Proteins co-purifying with GFP-tagged TPLATE from Arabidopsis thaliana seedlings, compared with untagged Col-0

TPLATE is a core subunit of the TPLATE complex (TPC), an octameric adaptor for clathrin-mediated endocytosis in plants that is related to the ancient TSET complex. GFP-tagged TPLATE, expressed in a tplate mutant background, was immunoprecipitated with anti-GFP beads from extracts of 4-day-old seedlings. Wild-type Col-0 seedlings without GFP served as the control for proteins that bind the beads nonspecifically.

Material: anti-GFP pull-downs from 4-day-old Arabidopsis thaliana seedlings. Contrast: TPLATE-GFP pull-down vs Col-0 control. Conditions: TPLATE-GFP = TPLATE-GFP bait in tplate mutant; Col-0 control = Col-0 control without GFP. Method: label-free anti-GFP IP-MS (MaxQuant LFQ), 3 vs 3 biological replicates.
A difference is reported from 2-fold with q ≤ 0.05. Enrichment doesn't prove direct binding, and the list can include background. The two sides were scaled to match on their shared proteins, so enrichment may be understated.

Of 341 proteins compared, 51 were enriched.

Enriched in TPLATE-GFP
Transducin/WD40 repeat-like superfamily protein (AT3G50590.2): 54000×, 3/3 agree; Protein TPLATE (TPLATE): 18000×, 3/3 agree; Uncharacterized protein At5g24710 (At5g24710): 16000×, 3/3 agree; SH3 domain-containing protein (AT2G07360): 1700×, 3/3 agree; Phragmoplastin DRP1C (DRP1C): 420×, 3/3 agree; Calcium-binding EF hand family protein (AT1G21630): 170×, 3/3 agree; DEAD-box ATP-dependent RNA helicase 3, chloroplastic (RH3): 31×, 3/3 agree; Small ribosomal subunit protein uS5y/uS5u/uS5v (RPS2B/RPS2A): 26×, 3/3 agree; Calcium sensing receptor, chloroplastic (CAS): 22×, 3/3 agree; Heat shock 70 kDa protein 1 (HSP70-1): 22×, 3/3 agree; Large ribosomal subunit protein eL15y (RPL15B/RPL15A): 12×, 3/3 agree; Small ribosomal subunit protein uS2c (rps2): 11×, 3/3 agree; Small ribosomal subunit protein uS17z (RPS11A/RPS11B): 11×, 3/3 agree; Large ribosomal subunit protein uL30x (RPL7C): 11×, 3/3 agree; Large ribosomal subunit protein uL16c (rpl16): 10×, 3/3 agree; Small ribosomal subunit protein uS5x (RPS2C): 9.5×, 3/3 agree; Small ribosomal subunit protein uS17x (RPS11C): 9.3×, 3/3 agree; Large ribosomal subunit protein eL20y (RPL18AB/RPL18AD/RPL18A1/…): 7.1×, 3/3 agree; Heat shock 70 kDa protein 3 (HSP70-3): 6.6×, 3/3 agree; ATP synthase subunit b, chloroplastic (atpF): 6.1×, 3/3 agree; Small ribosomal subunit protein uS11c (rps11): 5.9×, 3/3 agree; Small ribosomal subunit protein uS4z (RPS9B): 5.6×, 3/3 agree; Small ribosomal subunit protein uS8c (rps8): 5.5×, 3/3 agree; Large ribosomal subunit protein uL23cz/uL23cy (rpl23-A): 5.1×, 3/3 agree; Small ribosomal subunit protein eS4y (RPS4B/RPS4A/RPS4D): 4.7×, 3/3 agree; Large ribosomal subunit protein eL21x/eL21w (RPL21E/RPL21A): 4.6×, 3/3 agree; 12S seed storage protein CRC (CRC): 4.2×, 3/3 agree; Small ribosomal subunit protein uS9x (RPS16C/RPS16B): 4×, 3/3 agree; Small ribosomal subunit protein uS7z (RPS5A): 4×, 3/3 agree; Large ribosomal subunit protein eL8z (RPL7AA/RPL7AB): 3.7×, 3/3 agree.
Large ribosomal subunit protein bL17c (RPL17): 3.6×, 3/3 agree; Large ribosomal subunit protein uL30y (RPL7B): 3.4×, 3/3 agree; Histone H2B.10 (At5g22880/At3g46030/At1g07790/…): 3.2×, 3/3 agree; Small ribosomal subunit protein uS4c (rps4): 3.2×, 3/3 agree.

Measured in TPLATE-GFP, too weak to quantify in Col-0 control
muniscin carboxy-terminal mu-like domain protein (At5g57460): 3/3 replicates; Phragmoplastin DRP1A (DRP1A): 3/3 replicates; SNARE-like superfamily protein (At1g15370): 3/3 replicates; BAG family molecular chaperone regulator 7 (BAG7): 3/3 replicates; Dynamin-2A (DRP2A): 3/3 replicates; Calcium-binding EF hand family protein (At1g20760): 3/3 replicates; Phragmoplastin DRP1E (DRP1E): 3/3 replicates; Thioesterase superfamily protein (At5g10160): 3/3 replicates; Large ribosomal subunit protein uL13y (RPL13AB/RPL13AD): 3/3 replicates; Thioesterase superfamily protein (At2g22230): 3/3 replicates; Small ribosomal subunit protein uS11y (RPS14B): 3/3 replicates.
Aspartyl protease family protein 2 (APF2): 3/3 replicates; Large ribosomal subunit protein uL13z (RPL13AA): 3/3 replicates; ATP synthase subunit delta, chloroplastic (ATPD): 3/3 replicates; DEAD-box ATP-dependent RNA helicase 11 (RH11/RH37/RH52): 3/3 replicates; Heat shock 70 kDa protein 4 (HSP70-4): 3/3 replicates; Clathrin heavy chain 1 (CHC1): 3/3 replicates.

Among the most enriched proteins beside the bait are the other TPC subunits: the WD40 proteins TWD40-1 (AT3G50590) and TWD40-2 (At5g24710), the SH3-domain protein TASH3, the muniscin-like TML, the SNARE-like LOLITA and the two EH-domain proteins. Several dynamin-related proteins (DRP1A, DRP1C, DRP1E, DRP2A), which act in endocytic vesicle scission, are also enriched. The modestly enriched cytosolic and plastid ribosomal proteins are more likely nonspecific background than true partners.